Title: Ubiquitin carboxyl-terminal hydrolase 30 (Usp30), Rattus norvegicus

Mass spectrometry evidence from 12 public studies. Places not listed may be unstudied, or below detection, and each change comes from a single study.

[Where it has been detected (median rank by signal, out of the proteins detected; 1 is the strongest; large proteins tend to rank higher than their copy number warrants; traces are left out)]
• spermatocytes [#2500 of 4300 (1 study)]
• spinal cord [#2900 of 5700 (2 studies, 2300 to 3500)]
• INS-1 cells [#3000 of 5000 (1 study)]
• cortical neurons [#3000 of 4700 (1 study)]
• spermatids [#2900 of 4200 (1 study)]
• frontal cortex [#3900 of 6700 (1 study)]
• hippocampus [#4000 of 6800 (2 studies, 2900 to 5200)]
• INS-1E cells [#5000 of 10000 (1 study)]
• cultured neuronal cells [#4100 of 6300 (1 study)]
• neurointermediate lobe of pituitary [#4500 of 7400 (2 studies, 4000 to 5000)]

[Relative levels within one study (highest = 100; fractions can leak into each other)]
• fractions of INS-1E cells: nucleus 100, membranes 96, whole 44

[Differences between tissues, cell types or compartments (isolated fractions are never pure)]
• Rattus norvegicus INS-1E cells | membrane fraction vs total lysate | 1.8× higher (n=3)
• Rattus norvegicus INS-1E cells | nucleus vs total lysate | 2.1× higher (n=3)